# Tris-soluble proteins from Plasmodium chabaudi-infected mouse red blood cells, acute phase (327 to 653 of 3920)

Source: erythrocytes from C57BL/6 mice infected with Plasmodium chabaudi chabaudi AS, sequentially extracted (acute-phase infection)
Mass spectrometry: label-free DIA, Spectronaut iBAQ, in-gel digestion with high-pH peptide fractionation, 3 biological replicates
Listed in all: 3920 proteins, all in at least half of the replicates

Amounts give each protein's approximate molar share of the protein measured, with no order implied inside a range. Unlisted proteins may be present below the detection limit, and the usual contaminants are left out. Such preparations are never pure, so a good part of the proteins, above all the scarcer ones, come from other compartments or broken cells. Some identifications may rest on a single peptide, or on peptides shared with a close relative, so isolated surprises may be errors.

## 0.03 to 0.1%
symbol	protein id	protein name	matched species
Aldh1a7	O35945	Aldehyde dehydrogenase, cytosolic 1	Mus musculus
Aldh1b1	Q9CZS1	Aldehyde dehydrogenase X, mitochondrial	Mus musculus
Arf5	P84084	ADP-ribosylation factor 5	Mus musculus
Arpc5	Q9CPW4	Actin-related protein 2/3 complex subunit 5	Mus musculus
Atp6v1e1	P50518	V-type proton ATPase subunit E 1	Mus musculus
Clta	O08585	Clathrin light chain A	Mus musculus
Clu	Q06890	Clusterin	Mus musculus
Ctsb	P10605	Cathepsin B	Mus musculus
Cttn	Q60598	Src substrate cortactin	Mus musculus
Dhrs4	Q99LB2	Dehydrogenase/reductase SDR family member 4	Mus musculus
Eef2	P58252	Elongation factor 2	Mus musculus
Esd	Q9R0P3	S-formylglutathione hydrolase	Mus musculus
Ftl1	P29391	Ferritin light chain 1	Mus musculus
Glo1	Q9CPU0	Lactoylglutathione lyase	Mus musculus
Glud1	P26443	Glutamate dehydrogenase 1, mitochondrial	Mus musculus
Grpel1	Q99LP6	GrpE protein homolog 1, mitochondrial	Mus musculus
Hibadh	Q99L13	3-hydroxyisobutyrate dehydrogenase, mitochondrial	Mus musculus
Iars2	Q8BIJ6	Isoleucine--tRNA ligase, mitochondrial	Mus musculus
Lgals3bp	Q07797	Galectin-3-binding protein	Mus musculus
Myl6	Q60605	Myosin light polypeptide 6	Mus musculus
Napa	Q9DB05	Alpha-soluble NSF attachment protein	Mus musculus
Ngp	O08692	Neutrophilic granule protein	Mus musculus
Park7	Q99LX0	Parkinson disease protein 7 homolog	Mus musculus
PCHAS_0415500	PCHAS_0415500	40S ribosomal protein S15A, putative	Plasmodium chabaudi
PCHAS_0617100	PCHAS_0617100	serine--tRNA ligase, putative	Plasmodium chabaudi
PCHAS_0624800	PCHAS_0624800	tryptophan-rich protein	Plasmodium chabaudi
PCHAS_1101900	PCHAS_1101900	merozoite surface protein 8, putative	Plasmodium chabaudi
PCHAS_1137300	PCHAS_1137300	glideosome-associated connector, putative	Plasmodium chabaudi
PCHAS_1201200	PCHAS_1201200	fam-a protein	Plasmodium chabaudi
PCHAS_1223500	PCHAS_1223500	26S proteasome regulatory subunit RPN10, putative	Plasmodium chabaudi
PCHAS_1353600	PCHAS_1353600	MSP7-like protein	Plasmodium chabaudi
PCHAS_1402500	PCHAS_1402500	cytoadherence linked asexual protein, putative	Plasmodium chabaudi
PCHAS_1431500	PCHAS_1431500	proline--tRNA ligase, putative	Plasmodium chabaudi
PCHAS_1432700	PCHAS_1432700	thioredoxin peroxidase 2, putative	Plasmodium chabaudi
PCHAS_1460100	PCHAS_1460100	ADP-ribosylation factor GTPase-activating protein 1, putative	Plasmodium chabaudi
Pmpca	Q9DC61	Mitochondrial-processing peptidase subunit alpha	Mus musculus
Pnpo	Q91XF0	Pyridoxine-5'-phosphate oxidase	Mus musculus
Q9CX63	Q9CX63	Protein IL-40	Mus musculus
Rab21	P35282	Ras-related protein Rab-21	Mus musculus
Rab5c	P35278	Ras-related protein Rab-5C	Mus musculus
Rab6a	P35279	Ras-related protein Rab-6A	Mus musculus
Rab7a	P51150	Ras-related protein Rab-7a	Mus musculus
Rpl15	Q9CZM2	Large ribosomal subunit protein eL15	Mus musculus
Rpl18a	P62717	Large ribosomal subunit protein eL20	Mus musculus
Rpl27a	P14115	Large ribosomal subunit protein uL15	Mus musculus
Rpl32	P62911	Large ribosomal subunit protein eL32	Mus musculus
Rps3a	P97351	Small ribosomal subunit protein eS1	Mus musculus
Spryd4	Q91WK1	SPRY domain-containing protein 4	Mus musculus
Trim10	Q9WUH5	Tripartite motif-containing protein 10	Mus musculus
Vwf	Q8CIZ8	von Willebrand factor	Mus musculus
Wdr1	O88342	WD repeat-containing protein 1	Mus musculus

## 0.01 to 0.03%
gene	accession	name	matched species
Acad9	Q8JZN5	Complex I assembly factor ACAD9, mitochondrial	Mus musculus
Acadsb	Q9DBL1	Short/branched chain specific acyl-CoA dehydrogenase, mitochondrial	Mus musculus
Acot2	Q9QYR9	Acyl-coenzyme A thioesterase 2, mitochondrial	Mus musculus
Acot7	Q91V12	Cytosolic acyl coenzyme A thioester hydrolase	Mus musculus
Acot9	Q9R0X4	Acyl-coenzyme A thioesterase 9, mitochondrial	Mus musculus
Acp1	Q9D358	Low molecular weight phosphotyrosine protein phosphatase	Mus musculus
Acsl1	P41216	Long-chain-fatty-acid--CoA ligase 1	Mus musculus
Actn4	P57780	Alpha-actinin-4	Mus musculus
Add3	Q9QYB5	Gamma-adducin	Mus musculus
Aldh4a1	Q8CHT0	Delta-1-pyrroline-5-carboxylate dehydrogenase, mitochondrial	Mus musculus
Aldh9a1	Q9JLJ2	4-trimethylaminobutyraldehyde dehydrogenase	Mus musculus
Ap1b1	O35643	AP-1 complex subunit beta-1	Mus musculus
Ap1m1	P35585	AP-1 complex subunit mu-1	Mus musculus
Apeh	Q8R146	Acylamino-acid-releasing enzyme	Mus musculus
Arpc1a	Q9R0Q6	Actin-related protein 2/3 complex subunit 1A	Mus musculus
Arpc1b	Q9WV32	Actin-related protein 2/3 complex subunit 1B	Mus musculus
Atic	Q9CWJ9	Bifunctional purine biosynthesis protein ATIC	Mus musculus
Atl3	Q91YH5	Atlastin-3	Mus musculus
Atp5f1c	Q91VR2	ATP synthase F(1) complex subunit gamma, mitochondrial	Mus musculus
Atp5if1	O35143	ATPase inhibitor, mitochondrial	Mus musculus
Atp6v1h	Q8BVE3	V-type proton ATPase subunit H	Mus musculus
Bcl2l1	Q64373	Bcl-2-like protein 1	Mus musculus
Bphl	Q8R164	Serine hydrolase BPHL	Mus musculus
Calu	O35887	Calumenin	Mus musculus
Capn1	O35350	Calpain-1 catalytic subunit	Mus musculus
Capns1	O88456	Calpain small subunit 1	Mus musculus
Capza1	P47753	F-actin-capping protein subunit alpha-1	Mus musculus
Capzb	P47757	F-actin-capping protein subunit beta	Mus musculus
Cct5	P80316	T-complex protein 1 subunit epsilon	Mus musculus
Cct6a	P80317	T-complex protein 1 subunit zeta	Mus musculus
Cct8	P42932	T-complex protein 1 subunit theta	Mus musculus
Cd47	Q61735	Leukocyte surface antigen CD47	Mus musculus
Cd9	P40240	CD9 antigen	Mus musculus
Cdc42	P60766	Cell division control protein 42 homolog	Mus musculus
Chchd2	Q9D1L0	Coiled-coil-helix-coiled-coil-helix domain-containing protein 2	Mus musculus
Chil3	O35744	Chitinase-like protein 3	Mus musculus
Clec1b	Q9JL99	C-type lectin domain family 1 member B	Mus musculus
Clic1	Q9Z1Q5	Chloride intracellular channel protein 1	Mus musculus
Clns1a	Q61189	Methylosome subunit pICln	Mus musculus
Cmpk2	Q3U5Q7	UMP-CMP kinase 2, mitochondrial	Mus musculus
Cnn2	Q08093	Calponin-2	Mus musculus
Cnpy2	Q9QXT0	Protein canopy homolog 2	Mus musculus
Coro1a	O89053	Coronin-1A	Mus musculus
Coro1c	Q9WUM4	Coronin-1C	Mus musculus
Ctsd	P18242	Cathepsin D	Mus musculus
Cyb5r3	Q9DCN2	NADH-cytochrome b5 reductase 3	Mus musculus
Cycs	P62897	Cytochrome c, somatic	Mus musculus
Dars1	Q922B2	Aspartate--tRNA ligase, cytoplasmic	Mus musculus
Dars2	Q8BIP0	Aspartate--tRNA ligase, mitochondrial	Mus musculus
Decr1	Q9CQ62	2,4-dienoyl-CoA reductase [(3E)-enoyl-CoA-producing], mitochondrial	Mus musculus
Dguok	Q9QX60	Deoxyguanosine kinase, mitochondrial	Mus musculus
Dhrs11	Q3U0B3	Dehydrogenase/reductase SDR family member 11	Mus musculus
Dlat	Q8BMF4	Dihydrolipoyllysine-residue acetyltransferase component of pyruvate dehydrogenase complex, mitochondrial	Mus musculus
Dnajb11	Q99KV1	DnaJ homolog subfamily B member 11	Mus musculus
Dnajc3	Q91YW3	DnaJ homolog subfamily C member 3	Mus musculus
Dtymk	P97930	Thymidylate kinase	Mus musculus
Ech1	O35459	Delta(3,5)-Delta(2,4)-dienoyl-CoA isomerase, mitochondrial	Mus musculus
Echs1	Q8BH95	Enoyl-CoA hydratase, mitochondrial	Mus musculus
Eif2s1	Q6ZWX6	Eukaryotic translation initiation factor 2 subunit 1	Mus musculus
Eif3e	P60229	Eukaryotic translation initiation factor 3 subunit E	Mus musculus
Eif3f	Q9DCH4	Eukaryotic translation initiation factor 3 subunit F	Mus musculus
Eif3i	Q9QZD9	Eukaryotic translation initiation factor 3 subunit I	Mus musculus
Eif5	P59325	Eukaryotic translation initiation factor 5	Mus musculus
Emc8	O70378	ER membrane protein complex subunit 8	Mus musculus
Endod1	Q8C522	Endonuclease domain-containing 1 protein	Mus musculus
Erp44	Q9D1Q6	Endoplasmic reticulum resident protein 44	Mus musculus
Esyt1	Q3U7R1	Extended synaptotagmin-1	Mus musculus
F5	O88783	Coagulation factor V	Mus musculus
Fdxr	Q61578	NADPH:adrenodoxin oxidoreductase, mitochondrial	Mus musculus
Fgfr1op2	Q9CRA9	FGFR1 oncogene partner 2 homolog	Mus musculus
Fis1	Q9CQ92	Mitochondrial fission 1 protein	Mus musculus
Fth1	P09528	Ferritin heavy chain	Mus musculus
G3bp1	P97855	Ras GTPase-activating protein-binding protein 1	Mus musculus
G6pdx	Q00612	Glucose-6-phosphate 1-dehydrogenase X	Mus musculus
Ganab	Q8BHN3	Neutral alpha-glucosidase AB	Mus musculus
Gdi2	Q61598	Rab GDP dissociation inhibitor beta	Mus musculus
Gfm1	Q8K0D5	Elongation factor G, mitochondrial	Mus musculus
Glod4	Q9CPV4	Glyoxalase domain-containing protein 4	Mus musculus
Gls	D3Z7P3	Glutaminase kidney isoform, mitochondrial	Mus musculus
Gnai2	P08752	Guanine nucleotide-binding protein G(i) subunit alpha-2	Mus musculus
Gp1ba	O35930	Platelet glycoprotein Ib alpha chain	Mus musculus
Gp5	O08742	Platelet glycoprotein V	Mus musculus
Grhpr	Q91Z53	Glyoxylate reductase/hydroxypyruvate reductase	Mus musculus
Gsn	P13020	Gelsolin	Mus musculus
Gsr	P47791	Glutathione reductase, mitochondrial	Mus musculus
Gypc	Q78HU7	Glycophorin-C	Mus musculus
H4c1	P62806	Histone H4	Mus musculus
Hadh	Q61425	Hydroxyacyl-coenzyme A dehydrogenase, mitochondrial	Mus musculus
Hscb	Q8K3A0	Iron-sulfur cluster co-chaperone protein HscB	Mus musculus
Hspa13	Q8BM72	Heat shock 70 kDa protein 13	Mus musculus
Hspa4	Q61316	Heat shock 70 kDa protein 4	Mus musculus
Iba57	Q8CAK1	Iron-sulfur cluster assembly factor IBA57, mitochondrial	Mus musculus
Ilk	O55222	Scaffold protein ILK	Mus musculus
Isca1	Q9D924	Iron-sulfur cluster assembly 1 homolog, mitochondrial	Mus musculus
Iscu	Q9D7P6	Iron-sulfur cluster assembly enzyme ISCU	Mus musculus
Lamp2	P17047	Lysosome-associated membrane glycoprotein 2	Mus musculus
Lrpprc	Q6PB66	Leucine-rich PPR motif-containing protein, mitochondrial	Mus musculus
Manf	Q9CXI5	Mesencephalic astrocyte-derived neurotrophic factor	Mus musculus
Mdh1	P14152	Malate dehydrogenase, cytoplasmic	Mus musculus
Mecr	Q9DCS3	Enoyl-[acyl-carrier-protein] reductase, mitochondrial	Mus musculus
Mesd	Q9ERE7	LRP chaperone MESD	Mus musculus
Mmrn1	B2RPV6	Multimerin-1	Mus musculus
Mtco2	P00405	Cytochrome c oxidase subunit 2	Mus musculus
Myl12b	Q3THE2	Myosin regulatory light chain 12B	Mus musculus
Naxd	Q9CZ42	ATP-dependent (S)-NAD(P)H-hydrate dehydratase	Mus musculus
Naxe	Q8K4Z3	NAD(P)H-hydrate epimerase	Mus musculus
Nfs1	Q9Z1J3	Cysteine desulfurase	Mus musculus
Nipsnap2	O55126	Protein NipSnap homolog 2	Mus musculus
Nipsnap3b	Q9CQE1	Protein NipSnap homolog 3B	Mus musculus
Nme4	Q9WV84	Nucleoside diphosphate kinase, mitochondrial	Mus musculus
Nmnat3	Q99JR6	Nicotinamide/nicotinic acid mononucleotide adenylyltransferase 3	Mus musculus
Nt5c3a	Q9D020	Cytosolic 5'-nucleotidase 3A	Mus musculus
Nudt19	P11930	Acyl-coenzyme A diphosphatase NUDT19	Mus musculus
Parvb	Q9ES46	Beta-parvin	Mus musculus
PC000665.03.0	Q4XST6	ATPase ASNA1 homolog	Plasmodium chabaudi
Pccb	Q99MN9	Propionyl-CoA carboxylase beta chain, mitochondrial	Mus musculus
PCHAS_0101700	PCHAS_0101700	MYND-type zinc finger protein, putative	Plasmodium chabaudi
PCHAS_0106000	PCHAS_0106000	coatomer alpha subunit, putative	Plasmodium chabaudi
PCHAS_0111000	PCHAS_0111000	eukaryotic translation initiation factor 3 subunit L, putative	Plasmodium chabaudi
PCHAS_0304500	PCHAS_0304500	aspartate aminotransferase, putative	Plasmodium chabaudi
PCHAS_0305800	PCHAS_0305800	26S proteasome regulatory subunit RPN1, putative	Plasmodium chabaudi
PCHAS_0316700	PCHAS_0316700	thioesterase/thiol ester dehydrase-isomerase, putative	Plasmodium chabaudi
PCHAS_0402300	PCHAS_0402300	RNA-binding protein, putative	Plasmodium chabaudi
PCHAS_0416400	PCHAS_0416400	coatomer subunit beta, putative	Plasmodium chabaudi
PCHAS_0418300	PCHAS_0418300	GTPase-activating protein, putative	Plasmodium chabaudi
PCHAS_0507500	PCHAS_0507500	orotidine 5'-phosphate decarboxylase, putative	Plasmodium chabaudi
PCHAS_0518800	PCHAS_0518800	methionine--tRNA ligase, putative	Plasmodium chabaudi
PCHAS_0705100	PCHAS_0705100	coatomer subunit gamma, putative	Plasmodium chabaudi
PCHAS_0713600	PCHAS_0713600	tudor staphylococcal nuclease, putative	Plasmodium chabaudi
PCHAS_0725000	PCHAS_0725000	ubiquitin carboxyl-terminal hydrolase 13, putative	Plasmodium chabaudi
PCHAS_0726500	PCHAS_0726500	coatomer subunit zeta, putative	Plasmodium chabaudi
PCHAS_0728300	PCHAS_0728300	bifunctional dihydrofolate reductase-thymidylate synthase, putative	Plasmodium chabaudi
PCHAS_0803900	PCHAS_0803900	importin-7, putative	Plasmodium chabaudi
PCHAS_0813300	PCHAS_0813300	inhibitor of cysteine proteases, putative	Plasmodium chabaudi
PCHAS_0820600	PCHAS_0820600	protein disulfide-isomerase PDI-Trans, putative	Plasmodium chabaudi
PCHAS_0825000	PCHAS_0825000	thioredoxin reductase, putative	Plasmodium chabaudi
PCHAS_0827800	PCHAS_0827800	glutamine-dependent NAD(+) synthetase, putative	Plasmodium chabaudi
PCHAS_0833400	PCHAS_0833400	M18 aspartyl aminopeptidase, putative	Plasmodium chabaudi
PCHAS_0905800	PCHAS_0905800	succinyl-CoA synthetase alpha subunit, putative	Plasmodium chabaudi
PCHAS_0910400	PCHAS_0910400	glyoxalase I, putative	Plasmodium chabaudi
PCHAS_0912500	PCHAS_0912500	pyridoxine biosynthesis protein PDX2, putative	Plasmodium chabaudi
PCHAS_0913200	PCHAS_0913200	conserved protein, unknown function	Plasmodium chabaudi
PCHAS_0913400	PCHAS_0913400	ubiquitin carboxyl-terminal hydrolase UCH54, putative	Plasmodium chabaudi
PCHAS_0914400	PCHAS_0914400	heat shock protein 90, putative	Plasmodium chabaudi
PCHAS_0914500	PCHAS_0914500	insulinase, putative	Plasmodium chabaudi
PCHAS_0914700	PCHAS_0914700	nucleolar protein 56, putative	Plasmodium chabaudi
PCHAS_0921900	PCHAS_0921900	kelch domain-containing protein, putative	Plasmodium chabaudi
PCHAS_0922100	PCHAS_0922100	threonine--tRNA ligase, putative	Plasmodium chabaudi
PCHAS_1014000	PCHAS_1014000	succinyl-CoA ligase	Plasmodium chabaudi
PCHAS_1019200	PCHAS_1019200	protein arginine N-methyltransferase 1, putative	Plasmodium chabaudi
PCHAS_1022800	PCHAS_1022800	40S ribosomal protein S25, putative	Plasmodium chabaudi
PCHAS_1022900	PCHAS_1022900	conserved Plasmodium protein, unknown function	Plasmodium chabaudi
PCHAS_1023600	PCHAS_1023600	glycine--tRNA ligase, putative	Plasmodium chabaudi
PCHAS_1024300	PCHAS_1024300	eukaryotic translation initiation factor 3 subunit H, putative	Plasmodium chabaudi
PCHAS_1032900	PCHAS_1032900	rhoptry-associated protein 1, putative	Plasmodium chabaudi
PCHAS_1036700	PCHAS_1036700	glycerophosphodiester phosphodiesterase, putative	Plasmodium chabaudi
PCHAS_1040400	PCHAS_1040400	26S proteasome regulatory subunit RPN6, putative	Plasmodium chabaudi
PCHAS_1101100	PCHAS_1101100	rhoptry-associated protein 2/3, putative	Plasmodium chabaudi
PCHAS_1116900	PCHAS_1116900	conserved protein, unknown function	Plasmodium chabaudi
PCHAS_1121200	PCHAS_1121200	leucine--tRNA ligase, putative	Plasmodium chabaudi
PCHAS_1125000	PCHAS_1125000	ATPase, putative	Plasmodium chabaudi
PCHAS_1126000	PCHAS_1126000	acetyl-CoA synthetase, putative	Plasmodium chabaudi
PCHAS_1131400	PCHAS_1131400	serine/threonine protein phosphatase 5, putative	Plasmodium chabaudi
PCHAS_1134300	PCHAS_1134300	zinc finger protein, putative	Plasmodium chabaudi
PCHAS_1140800	PCHAS_1140800	aminomethyltransferase, mitochondrial, putative	Plasmodium chabaudi
PCHAS_1142300	PCHAS_1142300	conserved protein, unknown function	Plasmodium chabaudi
PCHAS_1143100	PCHAS_1143100	alanine--tRNA ligase, putative	Plasmodium chabaudi
PCHAS_1210800	PCHAS_1210800	DNA repair protein RAD23, putative	Plasmodium chabaudi
PCHAS_1211600	PCHAS_1211600	phosphoglucomutase, putative	Plasmodium chabaudi
PCHAS_1228900	PCHAS_1228900	glutamate dehydrogenase, putative	Plasmodium chabaudi
PCHAS_1231400	PCHAS_1231400	pyridoxal kinase, putative	Plasmodium chabaudi
PCHAS_1235100	PCHAS_1235100	FoP domain-containing protein, putative	Plasmodium chabaudi
PCHAS_1238300	PCHAS_1238300	mitochondrial-processing peptidase subunit alpha, putative	Plasmodium chabaudi
PCHAS_1242400	PCHAS_1242400	ubiquitin carboxyl-terminal hydrolase 14, putative	Plasmodium chabaudi
PCHAS_1320800	PCHAS_1320800	glucose-6-phosphate dehydrogenase-6-phosphogluconolactonase, putative	Plasmodium chabaudi
PCHAS_1328900	PCHAS_1328900	valine--tRNA ligase, putative	Plasmodium chabaudi
PCHAS_1342000	PCHAS_1342000	nucleoside-diphosphatase, putative	Plasmodium chabaudi
PCHAS_1351200	PCHAS_1351200	glutamine--tRNA ligase, putative	Plasmodium chabaudi
PCHAS_1352300	PCHAS_1352300	isoleucine--tRNA ligase, putative	Plasmodium chabaudi
PCHAS_1359800	PCHAS_1359800	aconitate hydratase, putative	Plasmodium chabaudi
PCHAS_1368500	PCHAS_1368500	conserved protein, unknown function	Plasmodium chabaudi
PCHAS_1401200	PCHAS_1401200	fam-a protein	Plasmodium chabaudi
PCHAS_1408600	PCHAS_1408600	carbamoyl phosphate synthetase, putative	Plasmodium chabaudi
PCHAS_1417700	PCHAS_1417700	zinc finger protein, putative	Plasmodium chabaudi
PCHAS_1436200	PCHAS_1436200	arginine--tRNA ligase, putative	Plasmodium chabaudi
PCHAS_1436700	PCHAS_1436700	clathrin heavy chain, putative	Plasmodium chabaudi
PCHAS_1445500	PCHAS_1445500	merozoite surface protein 9, putative	Plasmodium chabaudi
PCHAS_1447600	PCHAS_1447600	protein transport protein SEC13, putative	Plasmodium chabaudi
PCHAS_1464300	PCHAS_1464300	conserved protein, unknown function	Plasmodium chabaudi
Pcmt1	P23506	Protein-L-isoaspartate(D-aspartate) O-methyltransferase	Mus musculus
Pdk3	Q922H2	[Pyruvate dehydrogenase (acetyl-transferring)] kinase isozyme 3, mitochondrial	Mus musculus
Pdlim1	O70400	PDZ and LIM domain protein 1	Mus musculus
Pebp1	P70296	Phosphatidylethanolamine-binding protein 1	Mus musculus
Pgk1	P09411	Phosphoglycerate kinase 1	Mus musculus
Phb1	P67778	Prohibitin 1	Mus musculus
Phb2	O35129	Prohibitin-2	Mus musculus
Phgdh	Q61753	D-3-phosphoglycerate dehydrogenase	Mus musculus
Pmm2	Q9Z2M7	Phosphomannomutase 2	Mus musculus
Pmpcb	Q9CXT8	Mitochondrial-processing peptidase subunit beta	Mus musculus
Pnpt1	Q8K1R3	Polyribonucleotide nucleotidyltransferase 1, mitochondrial	Mus musculus
Ppa2	Q91VM9	Inorganic pyrophosphatase 2, mitochondrial	Mus musculus
Ppp1cc	P63087	Serine/threonine-protein phosphatase PP1-gamma catalytic subunit	Mus musculus
Prdx4	O08807	Peroxiredoxin-4	Mus musculus
Prkar2b	P31324	cAMP-dependent protein kinase type II-beta regulatory subunit	Mus musculus
Prkcsh	O08795	Glucosidase 2 subunit beta	Mus musculus
Psma1	Q9R1P4	Proteasome subunit alpha type-1	Mus musculus
Psma5	Q9Z2U1	Proteasome subunit alpha type-5	Mus musculus
Psma7	Q9Z2U0	Proteasome subunit alpha type-7	Mus musculus
Psmb2	Q9R1P3	Proteasome subunit beta type-2	Mus musculus
Psme1	P97371	Proteasome activator complex subunit 1	Mus musculus
Pttg1ip	Q8R143	Pituitary tumor-transforming gene 1 protein-interacting protein	Mus musculus
Rab10	P61027	Ras-related protein Rab-10	Mus musculus
Rab1b	Q9D1G1	Ras-related protein Rab-1B	Mus musculus
Rab27a	Q9ERI2	Ras-related protein Rab-27A	Mus musculus
Rab2a	P53994	Ras-related protein Rab-2A	Mus musculus
Rab35	Q6PHN9	Ras-related protein Rab-35	Mus musculus
Rab43	Q8CG50	Ras-related protein Rab-43	Mus musculus
Rab8b	P61028	Ras-related protein Rab-8B	Mus musculus
Ranbp1	P34022	Ran-specific GTPase-activating protein	Mus musculus
Rdx	P26043	Radixin	Mus musculus
Rexo2	Q9D8S4	Oligoribonuclease, mitochondrial	Mus musculus
Rpl11	Q9CXW4	Large ribosomal subunit protein uL5	Mus musculus
Rpl12	P35979	Large ribosomal subunit protein uL11	Mus musculus
Rpl13a	P19253	Large ribosomal subunit protein uL13	Mus musculus
Rpl24	Q8BP67	Large ribosomal subunit protein eL24	Mus musculus
Rpl28	P41105	Large ribosomal subunit protein eL28	Mus musculus
Rpl29	P47915	Large ribosomal subunit protein eL29	Mus musculus
Rpl34	Q9D1R9	Large ribosomal subunit protein eL34	Mus musculus
Rpl8	P62918	Large ribosomal subunit protein uL2	Mus musculus
Rplp1	P47955	Large ribosomal subunit protein P1	Mus musculus
Rps10	P63325	Small ribosomal subunit protein eS10	Mus musculus
Rps11	P62281	Small ribosomal subunit protein uS17	Mus musculus
Rps13	P62301	Small ribosomal subunit protein uS15	Mus musculus
Rps15	P62843	Small ribosomal subunit protein uS19	Mus musculus
Rps17	P63276	Small ribosomal subunit protein eS17	Mus musculus
Rps19	Q9CZX8	Small ribosomal subunit protein eS19	Mus musculus
Rps2	P25444	Small ribosomal subunit protein uS5	Mus musculus
Rps6	P62754	Small ribosomal subunit protein eS6	Mus musculus
Rtn4	Q99P72	Reticulon-4	Mus musculus
Selenbp1	P17563	Methanethiol oxidase	Mus musculus
Serbp1	Q9CY58	SERPINE1 mRNA-binding protein 1	Mus musculus
Serpinb1a	Q9D154	Leukocyte elastase inhibitor A	Mus musculus
Serpine2	Q07235	Glia-derived nexin	Mus musculus
Slc14a1	Q8VHL0	Urea transporter 1	Mus musculus
Slc25a3	Q8VEM8	Solute carrier family 25 member 3	Mus musculus
Slc2a3	P32037	Solute carrier family 2, facilitated glucose transporter member 3	Mus musculus
Slc43a1	Q8BSM7	Large neutral amino acids transporter small subunit 3	Mus musculus
Snca	O55042	Alpha-synuclein	Mus musculus
Sord	Q64442	Sorbitol dehydrogenase	Mus musculus
Stip1	Q60864	Stress-induced-phosphoprotein 1	Mus musculus
Stx7	O70439	Syntaxin-7	Mus musculus
Suox	Q8R086	Sulfite oxidase, mitochondrial	Mus musculus
Syncrip	Q7TMK9	Heterogeneous nuclear ribonucleoprotein Q	Mus musculus
Sytl4	Q9R0Q1	Synaptotagmin-like protein 4	Mus musculus
Taco1	Q8K0Z7	Translational activator of cytochrome c oxidase 1	Mus musculus
Tcp1	P11983	T-complex protein 1 subunit alpha	Mus musculus
Timm44	O35857	Mitochondrial import inner membrane translocase subunit TIM44	Mus musculus
Tkt	P40142	Transketolase	Mus musculus
Tmod3	Q9JHJ0	Tropomodulin-3	Mus musculus
Tomm70	Q9CZW5	Mitochondrial import receptor subunit TOM70	Mus musculus
Tpi1	P17751	Triosephosphate isomerase	Mus musculus
Tpp2	Q64514	Tripeptidyl-peptidase 2	Mus musculus
Tst	P52196	Thiosulfate sulfurtransferase	Mus musculus
Tuba8	Q9JJZ2	Tubulin alpha-8 chain	Mus musculus
Tubb5	P99024	Tubulin beta-5 chain	Mus musculus
Txnrd2	Q9JLT4	Thioredoxin reductase 2, mitochondrial	Mus musculus
Uba1	Q02053	Ubiquitin-like modifier-activating enzyme 1	Mus musculus
Ube2n	P61089	Ubiquitin-conjugating enzyme E2 N	Mus musculus
Uqcrc1	Q9CZ13	Cytochrome b-c1 complex subunit 1, mitochondrial	Mus musculus
Uqcrc2	Q9DB77	Cytochrome b-c1 complex subunit 2, mitochondrial	Mus musculus
Vdac1	Q60932	Non-selective voltage-gated ion channel VDAC1	Mus musculus
Vdac2	Q60930	Non-selective voltage-gated ion channel VDAC2	Mus musculus
Wbp2	P97765	WW domain-binding protein 2	Mus musculus
Ybx1	P62960	Y-box-binding protein 1	Mus musculus
Ywhaq	P68254	14-3-3 protein theta	Mus musculus
Zyx	Q62523	Zyxin	Mus musculus